RAB11FIP1 – RAB11 family interacting protein 1, Gallus gallus

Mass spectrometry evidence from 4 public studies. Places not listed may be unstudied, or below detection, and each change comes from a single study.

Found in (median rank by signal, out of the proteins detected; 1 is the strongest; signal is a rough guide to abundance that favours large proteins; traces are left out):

- midbrain | #3700 of 5800 (1 study)
- chondrogenic micromass culture | #3800 of 5900 (1 study)

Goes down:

- chondrogenic micromass cultures from chicken embryonic limb bud chondroprogenitor cells; day 6 vs day 1 of chondrogenic culture: 1.6-fold (n=3)

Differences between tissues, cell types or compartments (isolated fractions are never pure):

- Gallus gallus embryo cells; migrasomes (collagen) vs cell body: 2.3-fold lower (n=3)
- Gallus gallus embryo cells; migrasomes (trypsin) vs cell body: 2.2-fold lower (n=2)

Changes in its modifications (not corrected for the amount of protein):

- S1104 phosphorylation (A0A3Q2U8V0): chicken embryos (blastoderm); 4 h incubation at 37.8 °C vs diapause: 1.3-fold higher (n=3)
- S273 phosphorylation (A0A3Q2U8V0): chicken embryos (blastoderm); cold storage at 16 °C for 1 day vs fresh: 1.6-fold lower (n=3)
- S273 phosphorylation (A0A3Q2U8V0): chicken embryos (blastoderm); diapause (cold storage at 16 °C for about a week) vs fresh: 1.8-fold lower (n=3)
- S273 phosphorylation (A0A3Q2U8V0): chicken embryos (blastoderm); 4 h incubation at 37.8 °C vs diapause: 2.7-fold higher (n=3)
- S342+S344 phosphorylation (A0A3Q2U8V0): chicken embryos (blastoderm); diapause (cold storage at 16 °C for about a week) vs fresh: 1.4-fold lower (n=3)
- S342+S344 phosphorylation (A0A3Q2U8V0): chicken embryos (blastoderm); 4 h incubation at 37.8 °C vs diapause: 1.6-fold higher (n=3)
- S819 phosphorylation (A0A3Q2U8V0): chicken embryos (blastoderm); 4 h incubation at 37.8 °C vs diapause: 1.6-fold lower (n=3)